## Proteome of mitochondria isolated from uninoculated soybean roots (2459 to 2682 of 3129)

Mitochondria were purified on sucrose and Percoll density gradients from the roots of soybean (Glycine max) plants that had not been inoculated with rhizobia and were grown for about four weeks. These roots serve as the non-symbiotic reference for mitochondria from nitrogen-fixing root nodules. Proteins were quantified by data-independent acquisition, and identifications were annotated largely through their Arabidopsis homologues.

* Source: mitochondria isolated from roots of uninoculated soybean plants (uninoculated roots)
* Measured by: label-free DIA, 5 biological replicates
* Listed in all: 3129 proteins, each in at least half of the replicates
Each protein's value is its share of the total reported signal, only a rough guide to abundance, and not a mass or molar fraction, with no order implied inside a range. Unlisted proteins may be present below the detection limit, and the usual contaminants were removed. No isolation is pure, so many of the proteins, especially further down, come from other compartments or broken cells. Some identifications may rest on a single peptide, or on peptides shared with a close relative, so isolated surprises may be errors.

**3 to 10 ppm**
* ABCA1 – ABC transporter A family member 1 from Arabidopsis thaliana — annotated in: membrane
* ABCB28 – ABC transporter B family member 28 from Arabidopsis thaliana — annotated in: membrane
* ABCI7 – Protein ABCI7, chloroplastic from Arabidopsis thaliana — annotated in: plastid and chloroplast
* ABH1 – Nuclear cap-binding protein subunit 1 from Arabidopsis thaliana — annotated in: nucleus and cytoplasm
* ACA7 – Alpha carbonic anhydrase 7 from Arabidopsis thaliana — annotated in: plastid and chloroplast
* ACO – 1-aminocyclopropane-1-carboxylate oxidase from Pisum sativum
* ACT – Vinorine synthase from Rauvolfia serpentina
* AHK4 – Histidine kinase 4 from Arabidopsis thaliana — annotated in: endoplasmic reticulum
* AIP1-2 – Actin-interacting protein 1-2 from Arabidopsis thaliana
* AK1 – Aspartokinase 1, chloroplastic from Arabidopsis thaliana — annotated in: plastid and chloroplast
* ALA2 – Phospholipid-transporting ATPase 2 from Arabidopsis thaliana — annotated in: endoplasmic reticulum and prevacuolar compartment membrane
* ALDH22A1 – Aldehyde dehydrogenase 22A1 from Arabidopsis thaliana — annotated in: secreted
* AMC5 – Metacaspase-5 from Arabidopsis thaliana
* ANTR5 – Probable anion transporter 5 from Arabidopsis thaliana — annotated in: Golgi
* APF1 – Aspartyl protease family protein 1 from Arabidopsis thaliana — annotated in: cell membrane
* ARC6 – Protein ACCUMULATION AND REPLICATION OF CHLOROPLASTS 6, chloroplastic from Arabidopsis thaliana — annotated in: plastid and chloroplast
* AS2 – Asparagine synthetase [glutamine-hydrolyzing] 2 from Lotus japonicus
* At1g03560 – Pentatricopeptide repeat-containing protein At1g03560, mitochondrial from Arabidopsis thaliana — annotated in: mitochondrion
* At1g07360 – Zinc finger CCCH domain-containing protein 4 from Arabidopsis thaliana
* At1g07550 – Probable LRR receptor-like serine/threonine-protein kinase At1g07550 from Arabidopsis thaliana — annotated in: membrane
* At1g09390 – GDSL esterase/lipase At1g09390 from Arabidopsis thaliana — annotated in: secreted
* At1g34300 – G-type lectin S-receptor-like serine/threonine-protein kinase At1g34300 from Arabidopsis thaliana — annotated in: cell membrane
* At1g51880 – Probable LRR receptor-like serine/threonine-protein kinase At1g51880 from Arabidopsis thaliana — annotated in: membrane
* At1g63130 – Pentatricopeptide repeat-containing protein At1g63130, mitochondrial from Arabidopsis thaliana — annotated in: mitochondrion
* At2g16880 – Pentatricopeptide repeat-containing protein At2g16880 from Arabidopsis thaliana
* At2g17670 – Pentatricopeptide repeat-containing protein At2g17670 from Arabidopsis thaliana
* At2g24330 – Uncharacterized protein At2g24330 from Arabidopsis thaliana
* At2g33255 – Haloacid dehalogenase-like hydrolase domain-containing protein At2g33255 from Arabidopsis thaliana
* At2g39750 – Probable methyltransferase PMT11 from Arabidopsis thaliana — annotated in: Golgi
* At3g08620 – KH domain-containing protein At3g08620 from Arabidopsis thaliana — annotated in: nucleus
* At3g23620 – Ribosome production factor 2 homolog from Arabidopsis thaliana — annotated in: nucleus and nucleolus
* At3g47300 – SelT-like protein from Arabidopsis thaliana
* At3g47420 – Putative glycerol-3-phosphate transporter 1 from Arabidopsis thaliana — annotated in: membrane
* At4g07390 – Mannose-P-dolichol utilization defect 1 protein homolog 2 from Arabidopsis thaliana — annotated in: membrane
* At4g08350 – Putative transcription elongation factor SPT5 homolog 1 from Arabidopsis thaliana — annotated in: nucleus
* At4g18975 – Pentatricopeptide repeat-containing protein At4g18975, chloroplastic from Arabidopsis thaliana — annotated in: plastid and chloroplast
* At5g13980 – Probable alpha-mannosidase At5g13980 from Arabidopsis thaliana
* At5g27450 – Mevalonate kinase from Arabidopsis thaliana — annotated in: cytoplasm
* At5g35200 – Putative clathrin assembly protein At5g35200 from Arabidopsis thaliana — annotated in: membrane and clathrin-coated pit
* At5g43745 – Putative ion channel POLLUX-like 2 from Arabidopsis thaliana — annotated in: membrane
* At5g65560 – Pentatricopeptide repeat-containing protein At5g65560 from Arabidopsis thaliana
* B'ETA – Serine/threonine protein phosphatase 2A 59 kDa regulatory subunit B' eta isoform from Arabidopsis thaliana — annotated in: nucleus and nucleolus
* BGAL1 – Beta-galactosidase 1 from Arabidopsis thaliana — annotated in: secreted and extracellular space
* BIG1 – Brefeldin A-inhibited guanine nucleotide-exchange protein 1 from Arabidopsis thaliana — annotated in: cytoplasm and cytosol
* BOB1 – Protein BOBBER 1 from Arabidopsis thaliana — annotated in: cytoplasm and cytoplasmic granule
* BRIX1-1 – Ribosome biogenesis protein BRX1 homolog 1 from Arabidopsis thaliana — annotated in: nucleus and nucleolus
* BSK3 – Probable serine/threonine-protein kinase BSK3 from Oryza sativa — annotated in: cell membrane
* BSL3 – Serine/threonine-protein phosphatase BSL3 from Arabidopsis thaliana — annotated in: nucleus
* BXL4 – Beta-D-xylosidase 4 from Arabidopsis thaliana — annotated in: secreted
* CAMTA2 – Calmodulin-binding transcription activator 2 from Arabidopsis thaliana — annotated in: nucleus
* CBBY – CBBY-like protein from Arabidopsis thaliana — annotated in: plastid and chloroplast
* CCMH – Cytochrome c-type biogenesis CcmH-like mitochondrial protein from Oryza sativa — annotated in: mitochondrion
* CEL1 – Endoglucanase 8 from Arabidopsis thaliana — annotated in: secreted
* CESA1 – Cellulose synthase A catalytic subunit 1 [UDP-forming] from Arabidopsis thaliana — annotated in: cell membrane
* CESA3 – Cellulose synthase A catalytic subunit 3 [UDP-forming] from Arabidopsis thaliana — annotated in: cell membrane and Golgi
* CHER1 – Choline transporter protein 1 from Arabidopsis thaliana — annotated in: early endosome membrane and Golgi
* CHLH – Magnesium-chelatase subunit ChlH, chloroplastic from Arabidopsis thaliana — annotated in: plastid and chloroplast
* CIPK22 – CBL-interacting protein kinase 22 from Oryza sativa
* CITRX – Thioredoxin-like protein CITRX, chloroplastic from Arabidopsis thaliana — annotated in: plastid and chloroplast
* CLPR2 – ATP-dependent Clp protease proteolytic subunit-related protein 2, chloroplastic from Arabidopsis thaliana — annotated in: plastid and chloroplast
* CNX2 – GTP 3',8-cyclase, mitochondrial from Arabidopsis thaliana — annotated in: mitochondrion
* CNX3 – Cyclic pyranopterin monophosphate synthase, mitochondrial from Arabidopsis thaliana — annotated in: mitochondrion
* COG4 – Conserved oligomeric Golgi complex subunit 4 from Arabidopsis thaliana — annotated in: Golgi
* CRSP – CO(2)-response secreted protease from Arabidopsis thaliana — annotated in: secreted and cell wall
* CRWN2 – Protein CROWDED NUCLEI 2 from Arabidopsis thaliana — annotated in: nucleus and nucleoplasm
* CUTA – Protein CutA, chloroplastic from Arabidopsis thaliana — annotated in: plastid and chloroplast
* CXE1 – Carboxylesterase 1 from Actinidia eriantha
* CYP71D10 – Cytochrome P450 71D10 from Glycine max
* CYP734A1 – Cytochrome P450 734A1 from Arabidopsis thaliana — annotated in: membrane
* CYP93A2 – Cytochrome P450 93A2 from Glycine max — annotated in: membrane
* CYP97A3 – Protein LUTEIN DEFICIENT 5, chloroplastic from Arabidopsis thaliana — annotated in: plastid and chloroplast
* DEGP2 – Protease Do-like 2, chloroplastic from Arabidopsis thaliana — annotated in: plastid and chloroplast
* DGK5 – Diacylglycerol kinase 5 from Arabidopsis thaliana
* DGP2 – DAR GTPase 2, mitochondrial from Arabidopsis thaliana — annotated in: mitochondrion
* DHAR2 – Glutathione S-transferase DHAR2 from Arabidopsis thaliana — annotated in: cytoplasm and cytosol
* DJA6 – Chaperone protein dnaJ A6, chloroplastic from Arabidopsis thaliana — annotated in: plastid and chloroplast
* E1U332 – Isoflavone reductase-like protein from Olea europaea — annotated in: cytoplasm
* EDR2L – Protein ENHANCED DISEASE RESISTANCE 2-like from Arabidopsis thaliana — annotated in: endoplasmic reticulum and cell membrane
* EMB2217 – Pentatricopeptide repeat-containing protein At1g79490, mitochondrial from Arabidopsis thaliana — annotated in: mitochondrion
* EMB8 – Embryogenesis-associated protein EMB8 from Picea glauca
* ERDJ3B – DnaJ protein ERDJ3B from Arabidopsis thaliana — annotated in: endoplasmic reticulum
* ETR2 – Ethylene receptor 2 from Arabidopsis thaliana — annotated in: endoplasmic reticulum
* FLXL3 – Protein FLX-like 3 from Arabidopsis thaliana
* FPGS2 – Folylpolyglutamate synthase from Arabidopsis thaliana — annotated in: mitochondrion
* FTSHI5 – Probable inactive ATP-dependent zinc metalloprotease FTSHI 5, chloroplastic from Arabidopsis thaliana — annotated in: plastid and chloroplast
* GAUT9 – Probable galacturonosyltransferase 9 from Arabidopsis thaliana — annotated in: Golgi
* GDPD5 – Glycerophosphodiester phosphodiesterase GDPD5 from Arabidopsis thaliana — annotated in: secreted and cell wall
* GGH2 – Gamma-glutamyl hydrolase 2 from Arabidopsis thaliana — annotated in: vacuole and secreted
* GIP1 – GBF-interacting protein 1 from Arabidopsis thaliana — annotated in: nucleus
* GIP1L – GBF-interacting protein 1-like from Arabidopsis thaliana — annotated in: nucleus
* glmS – Glutamine--fructose-6-phosphate aminotransferase [isomerizing] from Cyanidium caldarium — annotated in: plastid and chloroplast
* GLYR1 – Glyoxylate/succinic semialdehyde reductase 1 from Arabidopsis thaliana — annotated in: cytoplasm and cytosol
* GN – ARF guanine-nucleotide exchange factor GNOM from Arabidopsis thaliana — annotated in: cytoplasm and cytosol
* GNTI – Alpha-1,3-mannosyl-glycoprotein 2-beta-N-acetylglucosaminyltransferase from Arabidopsis thaliana — annotated in: Golgi
* GPX4 – Probable glutathione peroxidase 4 from Arabidopsis thaliana
* GRMZM2G138689 – 50 kDa gamma-zein from Zea mays — annotated in: cell membrane
* GT-3B – Trihelix transcription factor GT-3b from Arabidopsis thaliana — annotated in: nucleus
* H2DH18 – Cytochrome P450 CYP736A12 from Panax ginseng — annotated in: membrane
* HEMH – Ferrochelatase-2, chloroplastic from Oryza sativa — annotated in: plastid and chloroplast
* HIPP26 – Heavy metal-associated isoprenylated plant protein 26 from Arabidopsis thaliana — annotated in: nucleus and cell membrane
* HSP18.5-C – 18.5 kDa class I heat shock protein from Glycine max — annotated in: cytoplasm
* HSP70-16 – Heat shock 70 kDa protein 16 from Arabidopsis thaliana
* HXK2 – Hexokinase-2, chloroplastic from Nicotiana tabacum — annotated in: plastid and chloroplast
* IF2CP – Translation initiation factor IF-2, chloroplastic from Phaseolus vulgaris — annotated in: plastid and chloroplast
* IKU1 – Protein HAIKU1 from Arabidopsis thaliana — annotated in: nucleus
* IMPL1 – Phosphatase IMPL1, chloroplastic from Arabidopsis thaliana — annotated in: plastid and chloroplast
* IQD32 – Protein IQ-DOMAIN 32 from Arabidopsis thaliana — annotated in: nucleus and cytoplasm
* ISS1 – Aromatic aminotransferase ISS1 from Arabidopsis thaliana — annotated in: cytoplasm
* JOX1 – Jasmonate-induced oxygenase 1 from Arabidopsis thaliana
* KAKU4 – Protein KAKU4 from Arabidopsis thaliana — annotated in: nucleus
* LARP1C – La-related protein 1C from Arabidopsis thaliana — annotated in: cytoplasm
* LAX2 – Auxin transporter-like protein 2 from Medicago truncatula — annotated in: cell membrane
* LCAT3 – Phospholipase A(1) LCAT3 from Arabidopsis thaliana — annotated in: microsome membrane
* LECRKS1 – L-type lectin-domain containing receptor kinase S.1 from Arabidopsis thaliana — annotated in: cell membrane
* LPCAT1 – Lysophospholipid acyltransferase 1 from Arabidopsis thaliana — annotated in: endoplasmic reticulum
* LRX5 – Leucine-rich repeat extensin-like protein 5 from Arabidopsis thaliana — annotated in: secreted and cell wall
* MKK2 – Mitogen-activated protein kinase kinase 2 from Arabidopsis thaliana
* MLO10 – MLO-like protein 10 from Arabidopsis thaliana — annotated in: membrane
* MOC1 – Holliday junction resolvase MOC1, chloroplastic from Arabidopsis thaliana — annotated in: plastid and chloroplast
* MORF3 – Multiple organellar RNA editing factor 3, mitochondrial from Arabidopsis thaliana — annotated in: mitochondrion
* MOT2 – Molybdate transporter 2 from Arabidopsis thaliana — annotated in: vacuole
* MSH6 – DNA mismatch repair protein MSH6 from Arabidopsis thaliana — annotated in: nucleus
* MTK1 – Methylthioribose kinase 1 from Oryza sativa
* NAGLU – Alpha-N-acetylglucosaminidase from Arabidopsis thaliana
* NAPRT2 – Nicotinate phosphoribosyltransferase 2 from Arabidopsis thaliana
* NTH2 – Endonuclease III homolog 2, chloroplastic from Arabidopsis thaliana — annotated in: plastid and chloroplast
* NUP155 – Nuclear pore complex protein NUP155 from Arabidopsis thaliana — annotated in: nucleus and nuclear pore complex
* O24361 – Proteasome subunit beta type-5 from Spinacia oleracea — annotated in: cytoplasm and nucleus
* O82560 – Glutamine synthetase cytosolic isozyme 2 from Glycine max — annotated in: cytoplasm
* OEP64 – Outer envelope protein 64, chloroplastic from Arabidopsis thaliana — annotated in: plastid and chloroplast
* Os01g0847200 – Probable mannose-1-phosphate guanylyltransferase 2 from Oryza sativa
* Os02g0190300 – Putative multidrug resistance protein from Oryza sativa — annotated in: membrane
* Os05g0567300 – GTPase ERA-like, chloroplastic from Oryza sativa — annotated in: plastid and chloroplast
* Os06g0508700 – Probable methionine--tRNA ligase from Oryza sativa — annotated in: cytoplasm
* OSCA1.5 – Hyperosmolality-gated Ca2+ permeable channel 1.5 from Arabidopsis thaliana — annotated in: membrane
* P07374 – Urease from Canavalia ensiformis
* P08283 – Histone H1 from Pisum sativum — annotated in: nucleus and chromosome
* P15718 – Putative Pol polyprotein from transposon element Bs1 from Zea mays
* P25795 – Aldehyde dehydrogenase family 7 member A1 from Pisum sativum
* P36908 – Acidic endochitinase from Cicer arietinum — annotated in: secreted and extracellular space
* P50433 – Serine hydroxymethyltransferase, mitochondrial from Solanum tuberosum — annotated in: mitochondrion
* PAP10 – Probable plastid-lipid-associated protein 10, chloroplastic from Arabidopsis thaliana — annotated in: plastid and chloroplast
* PARV12.8 – Peptidyl-prolyl cis-trans isomerase Pin1 from Digitalis lanata — annotated in: cytoplasm and nucleus
* PBF1 – Proteasome subunit beta type-1 from Petunia hybrida — annotated in: cytoplasm and nucleus
* PBL19 – Probable serine/threonine-protein kinase PBL19 from Arabidopsis thaliana — annotated in: cell membrane
* PBL2 – Probable serine/threonine-protein kinase PBL2 from Arabidopsis thaliana — annotated in: cell membrane and nucleus
* PBS1 – Serine/threonine-protein kinase PBS1 from Arabidopsis thaliana — annotated in: cell membrane
* PCMP-H24 – Pentatricopeptide repeat-containing protein At4g02750 from Arabidopsis thaliana
* PCMP-H31 – Pentatricopeptide repeat-containing protein At5g52850, chloroplastic from Arabidopsis thaliana — annotated in: plastid and chloroplast
* PCMP-H75 – Pentatricopeptide repeat-containing protein At2g25580 from Arabidopsis thaliana
* PDC1 – Pyruvate decarboxylase 1 from Arabidopsis thaliana
* PDH-E1 BETA – Pyruvate dehydrogenase E1 component subunit beta-2, chloroplastic from Arabidopsis thaliana — annotated in: plastid and chloroplast
* PER17 – Peroxidase 17 from Arabidopsis thaliana — annotated in: secreted and vacuole
* PER54 – Peroxidase 54 from Arabidopsis thaliana — annotated in: secreted and vacuole
* PERK8 – Proline-rich receptor-like protein kinase PERK8 from Arabidopsis thaliana — annotated in: cell membrane
* PFP-BETA – Pyrophosphate--fructose 6-phosphate 1-phosphotransferase subunit beta from Ricinus communis — annotated in: cytoplasm
* PHT1-7 – Probable inorganic phosphate transporter 1-7 from Arabidopsis thaliana — annotated in: membrane
* PIN1 – Auxin efflux carrier component 1 from Arabidopsis thaliana — annotated in: cell membrane
* PIN1 – Peptidyl-prolyl cis-trans isomerase Pin1 from Malus domestica
* PIP – Proline iminopeptidase from Arabidopsis thaliana — annotated in: cytoplasm
* PIP20-2 – Kunitz-type trypsin inhibitor-like 2 protein from Pisum sativum — annotated in: secreted
* PMDH2 – Malate dehydrogenase 2, peroxisomal from Arabidopsis thaliana — annotated in: peroxisome
* PME24 – Putative pectinesterase/pectinesterase inhibitor 24 from Arabidopsis thaliana — annotated in: membrane
* PNSL5 – Photosynthetic NDH subunit of lumenal location 5, chloroplastic from Arabidopsis thaliana — annotated in: plastid and chloroplast
* PP2A – Serine/threonine-protein phosphatase PP2A catalytic subunit from Medicago sativa
* PRORP1 – Proteinaceous RNase P 1, chloroplastic/mitochondrial from Arabidopsis thaliana — annotated in: mitochondrion and plastid
* PRP31 – U4/U6 small nuclear ribonucleoprotein Prp31 homolog from Arabidopsis thaliana — annotated in: nucleus and cajal body
* PRPS9 – Small ribosomal subunit protein uS9c from Spinacia oleracea — annotated in: plastid and chloroplast
* PSL4 – Glucosidase 2 subunit beta from Arabidopsis thaliana — annotated in: endoplasmic reticulum
* PVA21 – Vesicle-associated protein 2-1 from Arabidopsis thaliana — annotated in: endoplasmic reticulum
* Q06445 – Cysteine proteinase inhibitor from Vigna unguiculata
* Q43092 – Granule-bound starch synthase 1, chloroplastic/amyloplastic from Pisum sativum — annotated in: plastid and chloroplast
* Q43621 – Glutathione reductase, cytosolic from Pisum sativum — annotated in: cytoplasm
* Q9XHP0 – 11S globulin seed storage protein 2 from Sesamum indicum
* QUA2 – Probable pectin methyltransferase QUA2 from Arabidopsis thaliana — annotated in: Golgi
* RGLG2 – E3 ubiquitin-protein ligase RGLG2 from Arabidopsis thaliana — annotated in: cell membrane and nucleus
* RGP5 – Probable UDP-arabinopyranose mutase 5 from Arabidopsis thaliana — annotated in: cytoplasm and cytosol
* RH46 – DEAD-box ATP-dependent RNA helicase 46 from Arabidopsis thaliana
* RPL30 – Large ribosomal subunit protein eL30 from Lupinus luteus
* RPM1 – Disease resistance protein RPM1 from Arabidopsis thaliana — annotated in: endomembrane system and cell membrane
* RPN8A – 26S proteasome non-ATPase regulatory subunit 7 homolog A from Arabidopsis thaliana
* RPOT2-TOM – DNA-directed RNA polymerase 2B, chloroplastic/mitochondrial from Nicotiana tabacum — annotated in: plastid and chloroplast
* RS41 – Serine/arginine-rich splicing factor RS41 from Arabidopsis thaliana — annotated in: nucleus
* RTNLB9 – Reticulon-like protein B9 from Arabidopsis thaliana — annotated in: endoplasmic reticulum
* SBEI – 1,4-alpha-glucan-branching enzyme 1, chloroplastic/amyloplastic from Pisum sativum — annotated in: plastid and chloroplast
* SBT1.5 – Subtilisin-like protease SBT1.5 from Arabidopsis thaliana — annotated in: secreted
* SCL1 – Scarecrow-like protein 1 from Arabidopsis thaliana — annotated in: nucleus
* SDR3b – Short-chain dehydrogenase reductase 3b from Arabidopsis thaliana
* SE – Serrate RNA effector molecule from Arabidopsis thaliana — annotated in: nucleus
* SGT1A – Protein SGT1 homolog A from Arabidopsis thaliana
* SNAP33 – SNAP25 homologous protein SNAP33 from Arabidopsis thaliana — annotated in: membrane
* SRF3 – Protein STRUBBELIG-RECEPTOR FAMILY 3 from Arabidopsis thaliana — annotated in: membrane
* STA1 – Protein STABILIZED1 from Arabidopsis thaliana — annotated in: nucleus and cajal body
* STY8 – Serine/threonine-protein kinase STY8 from Arabidopsis thaliana — annotated in: cytoplasm and cytosol
* SUS2 – Sucrose synthase 2 from Pisum sativum
* TBL38 – Protein trichome birefringence-like 38 from Arabidopsis thaliana — annotated in: membrane
* TBP1 – 26S proteasome regulatory subunit 6A homolog from Brassica campestris — annotated in: cytoplasm and nucleus
* THA8L – Protein THYLAKOID ASSEMBLY 8-like, chloroplastic from Arabidopsis thaliana — annotated in: plastid and chloroplast
* THO1 – THO complex subunit 1 from Arabidopsis thaliana — annotated in: nucleus
* TIC32 – Short-chain dehydrogenase TIC 32, chloroplastic from Arabidopsis thaliana — annotated in: plastid and chloroplast
* TMN12 – Transmembrane 9 superfamily member 12 from Arabidopsis thaliana — annotated in: endosome membrane and Golgi
* TOM2A – Tobamovirus multiplication protein 2A from Arabidopsis thaliana — annotated in: vacuole
* TOP3A – DNA topoisomerase 3-alpha from Arabidopsis thaliana
* TPS5 – Alpha,alpha-trehalose-phosphate synthase [UDP-forming] 5 from Arabidopsis thaliana
* TPS7 – Probable alpha,alpha-trehalose-phosphate synthase [UDP-forming] 7 from Arabidopsis thaliana
* TPS9 – Probable alpha,alpha-trehalose-phosphate synthase [UDP-forming] 9 from Arabidopsis thaliana
* TRX9 – Thioredoxin H9 from Arabidopsis thaliana — annotated in: cell membrane
* TUFB1 – Elongation factor Tu, chloroplastic from Glycine max — annotated in: plastid and chloroplast
* U2AF65B – Splicing factor U2af large subunit B from Nicotiana plumbaginifolia — annotated in: nucleus
* UBC7 – Ubiquitin-conjugating enzyme E2 7 from Arabidopsis thaliana
* UBP14 – Ubiquitin carboxyl-terminal hydrolase 14 from Arabidopsis thaliana
* UEV1C – Ubiquitin-conjugating enzyme E2 variant 1C from Arabidopsis thaliana
* UNE12 – Transcription factor UNE12 from Arabidopsis thaliana — annotated in: nucleus
* VAMP714 – Vesicle-associated membrane protein 714 from Arabidopsis thaliana — annotated in: Golgi
* VIP1 – Transcription factor VIP1 from Arabidopsis thaliana — annotated in: cytoplasm and nucleus
* VIP2 – Probable NOT transcription complex subunit VIP2 from Nicotiana benthamiana — annotated in: nucleus
* VPS41 – Vacuolar protein sorting-associated protein 41 homolog from Solanum lycopersicum
* VPS45 – Vacuolar protein sorting-associated protein 45 homolog from Arabidopsis thaliana — annotated in: Golgi and early endosome
* VTE1 – Tocopherol cyclase, chloroplastic from Arabidopsis thaliana — annotated in: plastid and chloroplast
* VTI11 – Vesicle transport v-SNARE 11 from Arabidopsis thaliana — annotated in: Golgi and prevacuolar compartment membrane
* WDR5A – COMPASS-like H3K4 histone methylase component WDR5A from Arabidopsis thaliana — annotated in: nucleus
* XI-F – Myosin-12 from Arabidopsis thaliana
* Y14 – RNA-binding protein Y14 from Arabidopsis thaliana — annotated in: nucleus and nucleolus
* ZDS – Zeta-carotene desaturase, chloroplastic/chromoplastic from Capsicum annuum — annotated in: plastid and chloroplast